**Proteins co-purifying with FLAG-tagged KCNQ2 from mouse hippocampus (CHAPS lysate)**

KCNQ2 is a neuronal voltage-gated potassium channel subunit that forms M-current channels together with other KCNQ subunits. The usual view is that in the brain KCNQ2 pairs with KCNQ3 but not with KCNQ5. This study found that KCNQ2 can also associate with KCNQ5 independently of KCNQ3. Hippocampi from adult knock-in mice carrying a FLAG tag on endogenous KCNQ2 were solubilised in the mild detergent CHAPS and immunoprecipitated with anti-FLAG beads. Pull-downs from untagged wild-type hippocampus served as the background control.

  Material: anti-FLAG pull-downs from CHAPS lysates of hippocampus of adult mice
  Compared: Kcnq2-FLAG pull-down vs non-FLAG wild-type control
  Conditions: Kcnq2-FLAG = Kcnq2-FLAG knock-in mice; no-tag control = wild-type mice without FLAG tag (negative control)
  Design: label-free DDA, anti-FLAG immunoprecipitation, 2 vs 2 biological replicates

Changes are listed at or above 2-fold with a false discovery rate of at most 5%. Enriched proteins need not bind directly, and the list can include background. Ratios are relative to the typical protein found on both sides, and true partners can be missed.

Of 378 proteins compared, 1 was enriched.

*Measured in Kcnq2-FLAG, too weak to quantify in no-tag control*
gene,protein_name,replicates_detected
Kcnq2,Potassium voltage-gated channel subfamily KQT member 2,2/2

The tagged bait, KCNQ2, is detected in the FLAG pull-downs and not in the untagged controls. Its partner subunits did not pass the test in this comparison, which has two replicates per group, so their absence from the list should not be read as a lack of association. The tagged pull-downs also yielded more total signal than the controls.